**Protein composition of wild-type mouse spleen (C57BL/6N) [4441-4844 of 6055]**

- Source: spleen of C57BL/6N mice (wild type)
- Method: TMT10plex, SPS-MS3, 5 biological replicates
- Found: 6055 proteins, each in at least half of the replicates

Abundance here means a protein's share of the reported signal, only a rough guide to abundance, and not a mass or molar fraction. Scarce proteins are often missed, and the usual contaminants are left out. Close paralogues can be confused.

- Dynactin subunit 5 (Dctn5)	14 ppm
- Shiftless antiviral inhibitor of ribosomal frameshifting protein homolog (Shfl)	14 ppm
- Protein-lysine N-trimethyltransferase SMYD5 (Smyd5)	14 ppm
- Transcriptional adapter 3 (Tada3)	14 ppm
- Poly(A) RNA polymerase GLD2 (Tent2)	14 ppm
- Mitochondrial calcium uniporter regulator 1 (Mcur1)	14 ppm
- Pygopus 2 (Pygo2)	14 ppm
- Kell blood group glycoprotein homolog (Kel)	14 ppm
- Tyrosine-protein kinase receptor UFO (Axl)	14 ppm
- 52 kDa repressor of the inhibitor of the protein kinase (Thap12)	14 ppm
- Disabled homolog 2-interacting protein (Dab2ip)	14 ppm
- Serine/threonine-protein kinase LATS1 (Lats1)	14 ppm
- Glutamine amidotransferase-like class 1 domain-containing protein 1 (Gatd1)	14 ppm
- Glutamyl-tRNA(Gln) amidotransferase subunit C, mitochondrial (Gatc)	14 ppm
- MIT domain-containing protein 1 (Mitd1)	14 ppm
- E3 ubiquitin-protein ligase UBR2 (Ubr2)	14 ppm
- T-cell leukemia homeobox protein 1 (Tlx1)	14 ppm
- Methyltransferase HEMK2 (Hemk2)	14 ppm
- Phosphatidylinositol 3-kinase regulatory subunit beta (Pik3r2)	14 ppm
- Synaptobrevin homolog YKT6 (Ykt6)	14 ppm
- 60S ribosomal export protein NMD3 (Nmd3)	14 ppm
- Chromatin assembly factor 1 subunit A (Chaf1a)	14 ppm
- Kin of IRRE-like protein 1 (Kirrel1)	14 ppm
- ADP-ribosylation factor-binding protein GGA3 (Gga3)	14 ppm
- SLAM family member 6 (Slamf6)	14 ppm
- Retinal rod rhodopsin-sensitive cGMP 3',5'-cyclic phosphodiesterase subunit delta (Pde6d)	14 ppm
- Serine/threonine-protein kinase RIO3 (Riok3)	14 ppm
- Peptidyl-prolyl cis-trans isomerase FKBP9 (Fkbp9)	14 ppm
- Immunoglobulin kappa variable 12-46 (Igkv12-46)	14 ppm
- Lysine-specific demethylase 6A (Kdm6a)	14 ppm
- Polyphosphoinositide phosphatase (Fig4)	14 ppm
- Cytoglobin (Cygb)	14 ppm
- Centrin-3 (Cetn3)	14 ppm
- Microspherule protein 1 (Mcrs1)	14 ppm
- B-cell CLL/lymphoma 9-like protein (Bcl9l)	14 ppm
- Rho GTPase-activating protein 31 (Arhgap31)	14 ppm
- Soluble calcium-activated nucleotidase 1 (Cant1)	14 ppm
- Inter-alpha-trypsin inhibitor heavy chain H3 (Itih3)	14 ppm
- Citron Rho-interacting kinase (Cit)	14 ppm
- GON-4-like protein (Gon4l)	14 ppm
- Metalloreductase STEAP3 (Steap3)	14 ppm
- Dipeptidyl peptidase 9 (Dpp9)	14 ppm
- Protein phosphatase 1M (Ppm1m)	14 ppm
- Target of rapamycin complex subunit LST8 (Mlst8)	14 ppm
- ATPase family AAA domain-containing protein 5 (Atad5)	14 ppm
- Exportin-7 (Xpo7)	14 ppm
- Large ribosomal subunit protein mL53 (Mrpl53)	14 ppm
- Tyrosine-protein kinase Fgr (Fgr)	14 ppm
- Death-associated protein kinase 2 (Dapk2)	14 ppm
- Ubiquitin-conjugating enzyme E2 Z (Ube2z)	14 ppm
- Deoxyguanosine kinase, mitochondrial (Dguok)	14 ppm
- INO80 complex subunit E (Ino80e)	14 ppm
- Male-specific lethal 1 homolog (Msl1)	14 ppm
- Cohesin subunit SA-2 (Stag2)	14 ppm
- Adaptin ear-binding coat-associated protein 1 (Necap1)	14 ppm
- FYVE, RhoGEF and PH domain-containing protein 5 (Fgd5)	14 ppm
- Sorting nexin-7 (Snx7)	14 ppm
- Probable ribonuclease ZC3H12D (Zc3h12d)	14 ppm
- DENN domain containing 4A (Dennd4a)	14 ppm
- Ribonuclease P protein subunit p29 (Pop4)	13 ppm
- U3 small nucleolar RNA-associated protein 18 homolog (Utp18)	13 ppm
- Cas scaffolding protein family member 4 (Cass4)	13 ppm
- TLE family member 5 (Tle5)	13 ppm
- Nonsense-mediated mRNA decay factor SMG8 (Smg8)	13 ppm
- Tyrosyl-DNA phosphodiesterase 2 (Tdp2)	13 ppm
- RNA polymerase II elongation factor ELL (Ell)	13 ppm
- WAS/WASL-interacting protein family member 2 (Wipf2)	13 ppm
- Torsin-3A (Tor3a)	13 ppm
- Transformation/transcription domain-associated protein (Trrap)	13 ppm
- Cyclin-dependent kinase 5 (Cdk5)	13 ppm
- Probable ATP-dependent RNA helicase DDX10 (Ddx10)	13 ppm
- DNA polymerase epsilon subunit 3 (Pole3)	13 ppm
- Protein MAK16 homolog (Mak16)	13 ppm
- tRNA (guanine-N(7)-)-methyltransferase (Mettl1)	13 ppm
- Transcriptional coactivator YAP1 (Yap1)	13 ppm
- Lysine-specific demethylase 9 (Rsbn1)	13 ppm
- Pre-B-cell leukemia transcription factor-interacting protein 1 (Pbxip1)	13 ppm
- Mitogen-activated protein kinase kinase kinase 3 (Map3k3)	13 ppm
- NEDD4-binding protein 2-like 2 (N4bp2l2)	13 ppm
- Connector enhancer of kinase suppressor of ras 3 (Cnksr3)	13 ppm
- Transmembrane and coiled coil domains 1 (Tmcc1)	13 ppm
- C-terminal-binding protein 2 (Ctbp2)	13 ppm
- Dynamin-binding protein (Dnmbp)	13 ppm
- Autophagy-related protein 2 homolog B (Atg2b)	13 ppm
- Calcium/calmodulin-dependent protein kinase type IV (Camk4)	13 ppm
- WD repeat domain phosphoinositide-interacting protein 3 (Wdr45b)	13 ppm
- Serine/threonine-protein kinase 38-like (Stk38l)	13 ppm
- Dolichyl-diphosphooligosaccharide--protein glycosyltransferase subunit STT3B (Stt3b)	13 ppm
- Pumilio homolog 1 (Pum1)	13 ppm
- RNA-binding motif protein, X-linked 2 (Rbmx2)	13 ppm
- Zinc finger MIZ domain-containing protein 2 (Zmiz2)	13 ppm
- N-acylglucosamine 2-epimerase (Renbp)	13 ppm
- Serum response factor (Srf)	13 ppm
- DNA polymerase alpha catalytic subunit (Pola1)	13 ppm
- Tumor necrosis factor alpha-induced protein 3 (Tnfaip3)	13 ppm
- Sorting nexin-30 (Snx30)	13 ppm
- Nucleolar protein 6 (Nol6)	13 ppm
- Ribosomal biogenesis factor (Rbis)	13 ppm
- Myocyte-specific enhancer factor 2D (Mef2d)	13 ppm
- HECT domain E3 ubiquitin protein ligase 4 (Hectd4)	13 ppm
- P-selectin (Selp)	13 ppm
- Thymidine kinase, cytosolic (Tk1)	13 ppm
- Bcl-2-like protein 13 (Bcl2l13)	13 ppm
- Carboxypeptidase A2 (Cpa2)	13 ppm
- P2R1A-PPP2R2A-interacting phosphatase regulator 1 (Pabir1)	13 ppm
- DNA repair protein SWI5 homolog (Swi5)	13 ppm
- Fructose-2,6-bisphosphatase TIGAR (Tigar)	13 ppm
- E3 ubiquitin-protein ligase RNF169 (Rnf169)	13 ppm
- U4/U6.U5 small nuclear ribonucleoprotein 27 kDa protein (Snrnp27)	13 ppm
- E3 ubiquitin-protein ligase RNF13 (Rnf13)	13 ppm
- Peptidyl-prolyl cis-trans isomerase FKBP10 (Fkbp10)	13 ppm
- GRB2-associated-binding protein 1 (Gab1)	13 ppm
- Neutral alpha-glucosidase C (Ganc)	13 ppm
- Broad substrate specificity ATP-binding cassette transporter ABCG2 (Abcg2)	13 ppm
- UV-stimulated scaffold protein A (Uvssa)	13 ppm
- Hematopoietically-expressed homeobox protein Hhex (Hhex)	13 ppm
- AP-1 complex subunit gamma-like 2 (Ap1g2)	13 ppm
- Mediator of RNA polymerase II transcription subunit 8 (Med8)	13 ppm
- RIKEN cDNA 9930111J21 gene 2 (9930111J21Rik2)	13 ppm
- Uridine diphosphate glucose pyrophosphatase NUDT14 (Nudt14)	13 ppm
- Syncollin (Sycn)	13 ppm
- Nucleolar protein 11 (Nol11)	13 ppm
- Protein PAXX (Paxx)	13 ppm
- Nucleoside diphosphate kinase homolog 7 (Nme7)	13 ppm
- POU domain class 2-associating factor 1 (Pou2af1)	13 ppm
- ATPase MORC2A (Morc2a)	13 ppm
- Protein FAM133B (Fam133b)	13 ppm
- Immunoglobulin heavy variable 14-2 (Ighv14-2)	13 ppm
- Zinc finger CCCH type containing 7 A (Zc3h7a)	13 ppm
- Death domain-associated protein 6 (Daxx)	13 ppm
- Sodium/hydrogen exchanger 7 (Slc9a7)	13 ppm
- Protocadherin-12 (Pcdh12)	13 ppm
- Zinc finger protein 644 (Zfp644)	13 ppm
- Zinc finger protein 24 (Znf24)	13 ppm
- Mitogen-activated protein kinase 8 (Mapk8)	13 ppm
- Cyclic GMP-AMP phosphodiesterase SMPDL3A (Smpdl3a)	13 ppm
- Conserved oligomeric Golgi complex subunit 4 (Cog4)	13 ppm
- Large ribosomal subunit protein uL18m (Mrpl18)	13 ppm
- Metal-response element-binding transcription factor 2 (Mtf2)	13 ppm
- Histone H3.3 (H3-3a/H3-5)	13 ppm
- Succinate dehydrogenase assembly factor 4, mitochondrial (Sdhaf4)	13 ppm
- Zinc finger protein 771 (Znf771)	13 ppm
- Zinc-regulated GTPase metalloprotein activator 1 (Zng1)	13 ppm
- RILP-like protein 2 (Rilpl2)	13 ppm
- WW domain-binding protein 4 (Wbp4)	13 ppm
- Polyhomeotic-like protein 3 (Phc3)	13 ppm
- Nonsense-mediated mRNA decay factor SMG7 (Smg7)	13 ppm
- PWWP domain-containing DNA repair factor 3A (Pwwp3a)	13 ppm
- GDP-fucose protein O-fucosyltransferase 4 (Fut11)	13 ppm
- Forkhead box protein N3 (Foxn3)	13 ppm
- Kinase D-interacting substrate of 220 kDa (Kidins220)	13 ppm
- Trafficking protein particle complex subunit 12 (Trappc12)	13 ppm
- Trans-L-3-hydroxyproline dehydratase (L3hypdh)	13 ppm
- Trans-Golgi network integral membrane protein 1 (Tgoln1/Tgoln2)	12 ppm
- Protein misato homolog 1 (Msto1)	12 ppm
- Leucine-rich repeat neuronal protein 4 (Lrrn4)	12 ppm
- Coiled-coil domain-containing protein 186 (Ccdc186)	12 ppm
- Integrator complex subunit 7 (Ints7)	12 ppm
- DNA mismatch repair protein Msh3 (Msh3)	12 ppm
- BTB/POZ domain-containing adapter for CUL3-mediated RhoA degradation protein 3 (Kctd10)	12 ppm
- Protein O-mannosyl-transferase TMTC3 (Tmtc3)	12 ppm
- Protein NEDD1 (Nedd1)	12 ppm
- Protein C19orf12 homolog (1600014C10Rik)	12 ppm
- Centromere protein H (Cenph)	12 ppm
- F-actin-uncapping protein LRRC16A (Carmil1)	12 ppm
- Cell adhesion molecule 4 (Cadm4)	12 ppm
- Sortilin (Sort1)	12 ppm
- Tyrosine-protein kinase Blk (Blk)	12 ppm
- DNA-directed RNA polymerases I, II, and III subunit RPABC3 (Polr2h)	12 ppm
- Transient receptor potential cation channel subfamily V member 2 (Trpv2)	12 ppm
- Phenylalanine--tRNA ligase, mitochondrial (Fars2)	12 ppm
- N-terminal amino-acid N(alpha)-acetyltransferase NatA (Naa12)	12 ppm
- GTP-binding protein RAD (Rrad)	12 ppm
- Putative lipid scramblase CLPTM1 (Clptm1)	12 ppm
- F-box only protein 7 (Fbxo7)	12 ppm
- Serpin B8 (Serpinb8)	12 ppm
- Mitotic spindle assembly checkpoint protein MAD2A (Mad2l1)	12 ppm
- F-box only protein 38 (Fbxo38)	12 ppm
- RNA-binding protein 42 (Rbm42)	12 ppm
- N-acetyltransferase ESCO1 (Esco1)	12 ppm
- Proto-oncogene tyrosine-protein kinase Src (Src)	12 ppm
- Solute carrier family 12 member 9 (Slc12a9)	12 ppm
- Thialysine N-epsilon-acetyltransferase (Sat2)	12 ppm
- Thyroid transcription factor 1-associated protein 26 (Ccdc59)	12 ppm
- Ig delta chain C region secreted form (Ighd)	12 ppm
- RNA-binding protein 45 (Rbm45)	12 ppm
- Large ribosomal subunit protein mL45 (Mrpl45)	12 ppm
- Anaphase-promoting complex subunit 5 (Anapc5)	12 ppm
- Dipeptidyl peptidase 8 (Dpp8)	12 ppm
- Baculoviral IAP repeat-containing protein 2 (Birc2)	12 ppm
- Immunoglobulin lambda variable 2 (Iglv2)	12 ppm
- Translocation protein SEC63 homolog (Sec63)	12 ppm
- Coatomer subunit zeta-2 (Copz2)	12 ppm
- Winged helix repair factor 1 (Whr1)	12 ppm
- Ras-related protein R-Ras (Rras)	12 ppm
- RAD51-associated protein 1 (Rad51ap1)	12 ppm
- DnaJ homolog subfamily B member 5 (Dnajb5)	12 ppm
- Stonin-1 (Ston1)	12 ppm
- B-cell CLL/lymphoma 9 protein (Bcl9)	12 ppm
- Nuclear distribution protein nudE-like 1 (Ndel1)	12 ppm
- Ecotropic viral integration site 5 protein (Evi5)	12 ppm
- CCR4-NOT transcription complex subunit 10 (Cnot10)	12 ppm
- Complement C1s-1 subcomponent (C1s1)	12 ppm
- Serine/threonine-protein kinase tousled-like 1 (Tlk1)	12 ppm
- Interleukin-1 receptor accessory protein (Il1rap)	12 ppm
- Spindle and centriole-associated protein 1 (Spice1)	12 ppm
- Ubiquitin-associated protein 1 (Ubap1)	12 ppm
- Lysophosphatidylcholine acyltransferase 2 (Lpcat2)	12 ppm
- Proton-coupled zinc antiporter SLC30A1 (Slc30a1)	12 ppm
- Activating signal cointegrator 1 complex subunit 2 (Ascc2)	12 ppm
- NAD-dependent protein deacetylase sirtuin-1 (Sirt1)	12 ppm
- BCL-6 corepressor (Bcor)	12 ppm
- Mitochondrial import receptor subunit TOM6 homolog (Tomm6)	12 ppm
- Cx9C motif-containing protein 4 (Cmc4)	12 ppm
- Putative monooxygenase p33MONOX (P33monox)	12 ppm
- Regulatory-associated protein of mTOR (Rptor)	12 ppm
- Retinol dehydrogenase 12 (Rdh12)	12 ppm
- Zinc finger protein 280C (Znf280c)	12 ppm
- Ubiquitin-like modifier-activating enzyme ATG7 (Atg7)	12 ppm
- Protein deacetylase HDAC6 (Hdac6)	12 ppm
- Ig kappa chain V-III region PC 3741/TEPC 111 (P01660)	12 ppm
- DDB1- and CUL4-associated factor 1 (Dcaf1)	12 ppm
- Calcium uptake protein 2, mitochondrial (Micu2)	12 ppm
- Exocyst complex component 6B (Exoc6b)	12 ppm
- Zinc finger protein 511 (Znf511)	12 ppm
- NHL repeat-containing protein 3 (Nhlrc3)	12 ppm
- Complement component C1q receptor (Cd93)	12 ppm
- Protein TANC1 (Tanc1)	12 ppm
- Multivesicular body subunit 12A (Mvb12a)	12 ppm
- Histocompatibility 2, M region locus 3 (H2-M3)	12 ppm
- HCLS1-associated protein X-1 (Hax1)	12 ppm
- Importin subunit alpha-7 (Kpna6)	12 ppm
- Galactose-1-phosphate uridylyltransferase (Galt)	12 ppm
- CUE domain-containing protein 2 (Cuedc2)	12 ppm
- Serine/threonine-protein phosphatase 6 regulatory subunit 2 (Ppp6r2)	12 ppm
- Cytotoxic granule associated RNA binding protein TIA1 (Tia1)	12 ppm
- Granzyme B(G,H) (Gzmb)	12 ppm
- MAGUK p55 subfamily member 2 (Mpp2)	12 ppm
- Interactor protein for cytohesin exchange factors 1 (Ipcef1)	12 ppm
- FERM domain-containing protein 8 (Frmd8)	12 ppm
- E3 ubiquitin-protein ligase SHPRH (Shprh)	12 ppm
- 3'-5' exoribonuclease HELZ2 (Helz2)	12 ppm
- Nuclear receptor-binding protein (Nrbp1)	11 ppm
- Myeloblastin (Prtn3)	11 ppm
- Leucine carboxyl methyltransferase 1 (Lcmt1)	11 ppm
- Coilin (Coil)	11 ppm
- Dihydropyrimidinase-related protein 1 (Crmp1)	11 ppm
- Methylosome subunit pICln (Clns1a)	11 ppm
- Zinc finger protein 330 (Znf330)	11 ppm
- Proteasome assembly chaperone 1 (Psmg1)	11 ppm
- Dynamin-1 (Dnm1)	11 ppm
- Centrosomal protein of 41 kDa (Cep41)	11 ppm
- Immunoglobulin heavy constant epsilon (IGHE)	11 ppm
- ADP-dependent glucokinase (Adpgk)	11 ppm
- Gem-associated protein 6 (Gemin6)	11 ppm
- Phosphatidylinositol-3,5-bisphosphate 3-phosphatase MTMR2 (Mtmr2)	11 ppm
- H2-M beta1 (H2-DMb1)	11 ppm
- Cdc42 effector protein 4 (Cdc42ep4)	11 ppm
- Interferon-induced protein with tetratricopeptide repeats 2 (Ifit2)	11 ppm
- Serum response factor-binding protein 1 (Srfbp1)	11 ppm
- Autophagy-related protein 2 homolog A (Atg2a)	11 ppm
- Myocardin-related transcription factor A (Mrtfa)	11 ppm
- Zinc-alpha-2-glycoprotein (Azgp1)	11 ppm
- ABI family member 3 binding protein (Abi3bp)	11 ppm
- Arfaptin-2 (Arfip2)	11 ppm
- Serine/threonine-protein kinase LMTK2 (Lmtk2)	11 ppm
- BET1-like protein (Bet1l)	11 ppm
- Heparanase (Hpse)	11 ppm
- Olfactomedin-like protein 2B (Olfml2b)	11 ppm
- Endoplasmic reticulum metallopeptidase 1 (Ermp1)	11 ppm
- Kinesin-like protein KIF1B (Kif1b)	11 ppm
- NPC intracellular cholesterol transporter 1 (Npc1)	11 ppm
- Peptidoglycan recognition protein 1 (Pglyrp1)	11 ppm
- Ras-related protein Rab-35 (Rab35)	11 ppm
- Insulin-like growth factor-binding protein 5 (Igfbp5)	11 ppm
- Vacuolar protein sorting-associated protein 4A (Vps4a)	11 ppm
- Protein phosphatase 1 regulatory subunit 14B (Ppp1r14b)	11 ppm
- Splicing factor 3B subunit 4 (Sf3b4)	11 ppm
- Autophagy protein 5 (Atg5)	11 ppm
- Apoptosis facilitator Bcl-2-like protein 14 (Bcl2l14)	11 ppm
- WD repeat and FYVE domain-containing protein 1 (Wdfy1)	11 ppm
- WD repeat-containing protein 20 (Wdr20)	11 ppm
- Protein FAM118B (Fam118b)	11 ppm
- Ubiquitin-conjugating enzyme E2 C (Ube2c)	11 ppm
- Transmembrane emp24 domain-containing protein 5 (Tmed5)	11 ppm
- Fibroleukin (Fgl2)	11 ppm
- CREB3 regulatory factor (Crebrf)	11 ppm
- Transcription factor SPT20 homolog (Supt20h)	11 ppm
- Integrin beta-2-like protein (Itgb2l)	11 ppm
- Mediator of RNA polymerase II transcription subunit 29 (Med29)	11 ppm
- DNA-directed RNA polymerase III subunit RPC6 (Polr3f)	11 ppm
- Protein YIPF5 (Yipf5)	11 ppm
- Diablo IAP-binding mitochondrial protein (Diablo)	11 ppm
- Paired immunoglobulin-like receptor B (Pirb)	11 ppm
- Nucleoside diphosphate kinase 3 (Nme3)	11 ppm
- TRAF-interacting protein with FHA domain-containing protein A (Tifa)	11 ppm
- Poly(rC)-binding protein 3 (Pcbp3)	11 ppm
- Exocyst complex component 3-like protein 4 (Exoc3l4)	11 ppm
- U3 small nucleolar RNA-associated protein 25 homolog (Utp25)	11 ppm
- Single-strand selective monofunctional uracil DNA glycosylase (Smug1)	11 ppm
- Zinc finger MYM-type protein 3 (Zmym3)	11 ppm
- Integrin alpha-5 (Itga5)	11 ppm
- Peptidyl-prolyl cis-trans isomerase C (Ppic)	11 ppm
- DnaJ homolog subfamily C member 24 (Dnajc24)	11 ppm
- Coiled-coil domain-containing protein 43 (Ccdc43)	11 ppm
- Cyclin-dependent kinase 14 (Cdk14)	11 ppm
- FMR1-interacting protein NUFIP1 (Nufip1)	11 ppm
- Rapamycin-insensitive companion of mTOR (Rictor)	11 ppm
- Immunoglobulin kappa chain variable 13-84 (Igkv13-84)	11 ppm
- Alpha-mannosidase 2C1 (Man2c1)	11 ppm
- Methylated-DNA--protein-cysteine methyltransferase (Mgmt)	11 ppm
- Guanine nucleotide-binding protein-like 3-like protein (Gnl3l)	11 ppm
- Iron-sulfur clusters transporter ABCB7, mitochondrial (Abcb7)	11 ppm
- Coagulation factor XII (F12)	11 ppm
- Thymidylate synthase (Tyms)	11 ppm
- ADP-ribosylation factor-like protein 2-binding protein (Arl2bp)	11 ppm
- Tight junction-associated protein 1 (Tjap1)	11 ppm
- Actin-histidine N-methyltransferase (Setd3)	11 ppm
- Serine/Arginine-related protein 53 (Rsrc1)	11 ppm
- Ankyrin repeat and IBR domain-containing protein 1 (Ankib1)	11 ppm
- Late secretory pathway protein AVL9 homolog (Avl9)	11 ppm
- TOM1-like protein 1 (Tom1l1)	11 ppm
- BLOC-1-related complex subunit 8 (Borcs8)	11 ppm
- Integrator complex assembly factor WDR73 (Wdr73)	11 ppm
- Vesicle transport through interaction with t-SNAREs homolog 1B (Vti1b)	11 ppm
- Probable arginine--tRNA ligase, mitochondrial (Rars2)	11 ppm
- Partitioning defective 3 homolog B (Pard3b)	11 ppm
- Cerebellar degeneration-related protein 2-like (Cdr2l)	11 ppm
- Nuclear cap-binding protein subunit 1 (Ncbp1)	11 ppm
- TNF receptor-associated factor 2 (Traf2)	11 ppm
- Conserved oligomeric Golgi complex subunit 6 (Cog6)	11 ppm
- Thioredoxin domain-containing protein 9 (Txndc9)	11 ppm
- TBC1 domain family member 9B (Tbc1d9b)	11 ppm
- DNA fragmentation factor subunit beta (Dffb)	11 ppm
- Dimethyladenosine transferase (Dimt1)	11 ppm
- Large ribosomal subunit protein mL64 (Gadd45gip1)	11 ppm
- DENN domain-containing protein 1C (Dennd1c)	11 ppm
- Tudor domain-containing protein 7 (Tdrd7)	11 ppm
- SH3 domain-binding glutamic acid-rich-like protein 2 (Sh3bgrl2)	11 ppm
- FAD synthase (Flad1)	11 ppm
- Protein virilizer homolog (Virma)	11 ppm
- NEDD8-activating enzyme E1 catalytic subunit (Uba3)	11 ppm
- Retinol-binding protein 4 (Rbp4)	11 ppm
- Male-enhanced antigen 1 (Mea1)	11 ppm
- Ras-related protein M-Ras (Mras)	11 ppm
- Death-associated protein 1 (Dap)	11 ppm
- Kinesin-like protein KIF23 (Kif23)	11 ppm
- H-2 class I histocompatibility antigen, Q8 alpha chain (H2-Q8)	11 ppm
- LEM domain-containing protein 2 (Lemd2)	11 ppm
- Phosphomannomutase 1 (Pmm1)	11 ppm
- Proteasome assembly chaperone 2 (Psmg2)	11 ppm
- E3 ubiquitin-protein ligase RNF123 (Rnf123)	11 ppm
- Dedicator of cytokinesis protein 5 (Dock5)	11 ppm
- Beta-galactoside alpha-2,6-sialyltransferase 1 (St6gal1)	11 ppm
- Zinc fingers and homeoboxes protein 1 (Zhx1)	11 ppm
- F-box only protein 4 (Fbxo4)	10 ppm
- Transmembrane protein 106B (Tmem106b)	10 ppm
- Protein FAM193A (Fam193a)	10 ppm
- UPF0688 protein C1orf174 homolog (A430005L14Rik)	10 ppm
- GTPase HRas (Hras)	10 ppm
- Matrix remodeling-associated protein 8 (Mxra8)	10 ppm
- UPF0598 protein C8orf82 homolog (Q8VE95)	10 ppm
- Dephospho-CoA kinase domain-containing protein (Dcakd)	10 ppm
- Serine/threonine-protein kinase SIK3 (Sik3)	10 ppm
- Krev interaction trapped protein 1 (Krit1)	10 ppm
- Germinal-center associated nuclear protein (Mcm3ap)	10 ppm
- Rho GTPase-activating protein 29 (Arhgap29)	10 ppm
- DDB1- and CUL4-associated factor 5 (Dcaf5)	10 ppm
- E3 ubiquitin-protein ligase makorin-2 (Mkrn2)	10 ppm
- MLX-interacting protein (Mlxip)	10 ppm
- RAB11-binding protein RELCH (Relch)	10 ppm
- Chaperone Ric-8A (Ric8a)	10 ppm
- Angiotensinogen (Agt)	10 ppm
- Selenoprotein F (Selenof)	10 ppm
- Zinc finger protein 687 (Znf687)	10 ppm
- tRNA (adenine(58)-N(1))-methyltransferase catalytic subunit TRMT61A (Trmt61a)	10 ppm
- Serine/threonine-protein kinase mTOR (Mtor)	10 ppm
- COP9 signalosome complex subunit 7b (Cops7b)	10 ppm
- Merlin (Nf2)	10 ppm
- tRNA-splicing endonuclease subunit Sen2 (Tsen2)	10 ppm
- Protein lin-9 homolog (Lin9)	10 ppm
- Arf-GAP with SH3 domain, ANK repeat and PH domain-containing protein 2 (Asap2)	10 ppm
- Aspartate--tRNA ligase, mitochondrial (Dars2)	10 ppm
- Paralemmin-3 (Palm3)	10 ppm
- Glucoside xylosyltransferase 1 (Gxylt1)	10 ppm
- Choline transporter-like protein 2 (Slc44a2)	10 ppm
- Vascular endothelial growth factor receptor 3 (Flt4)	10 ppm
- TOX high mobility group box family member 4 (Tox4)	10 ppm
- Activated CDC42 kinase 1 (Tnk2)	10 ppm
- UBX domain-containing protein 4 (Ubxn4)	10 ppm
- Dual adapter for phosphotyrosine and 3-phosphotyrosine and 3-phosphoinositide (Dapp1)	10 ppm
- Probable ATP-dependent RNA helicase DDX28 (Ddx28)	10 ppm
- Nucleoporin Nup43 (Nup43)	10 ppm
- Apoptosis-stimulating of p53 protein 2 (Tp53bp2)	10 ppm
- STE20/SPS1-related proline-alanine-rich protein kinase (Stk39)	10 ppm
- Calmodulin-regulated spectrin-associated protein 2 (Camsap2)	10 ppm
- Origin recognition complex subunit 2 (Orc2)	10 ppm
- E3 ubiquitin-protein ligase AMFR (Amfr)	10 ppm
- P2X purinoceptor 4 (P2rx4)	10 ppm
- Sphingolipid delta(4)-desaturase DES1 (Degs1)	10 ppm
- Ubiquitin-conjugating enzyme E2 G2 (Ube2g2)	10 ppm
- Ras association domain-containing protein 8 (Rassf8)	10 ppm
- Carboxypeptidase M (Cpm)	10 ppm
- Histone deacetylase 3 (Hdac3)	10 ppm